## Exudate metabolites of Arabidopsis thaliana T87 cells after six hours of mock treatment versus none

Arabidopsis thaliana T87 suspension cells were either mock-treated with DMSO for six hours or given no pre-treatment time. In both cases they were then placed in fresh medium for one hour, and the cell-free exudate was collected. Exudates were profiled by GC-TOF mass spectrometry. The comparison shows how the extra six hours of handling and DMSO exposure alone affect what the cells release.

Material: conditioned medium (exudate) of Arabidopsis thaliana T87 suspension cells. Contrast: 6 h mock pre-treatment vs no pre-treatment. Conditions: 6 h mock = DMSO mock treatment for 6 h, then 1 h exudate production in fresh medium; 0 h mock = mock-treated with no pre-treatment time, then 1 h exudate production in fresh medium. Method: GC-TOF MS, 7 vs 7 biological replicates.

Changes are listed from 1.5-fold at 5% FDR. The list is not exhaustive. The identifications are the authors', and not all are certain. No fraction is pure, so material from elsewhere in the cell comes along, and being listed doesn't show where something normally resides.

Of 68 compounds compared, 3 were higher and none lower in “6 h mock” than in “0 h mock”.

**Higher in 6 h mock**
Name	Fold change	Consistent replicates
4-Aminobutyric acid	6.3-fold	7/7
2-Pyrrolidinone	3.3-fold	7/7
Malic acid	3-fold	7/7

GABA, its lactam 2-pyrrolidinone and malic acid are higher after the six-hour mock period. 2-Pyrrolidinone can arise from GABA during derivatization, so these two signals may not be independent.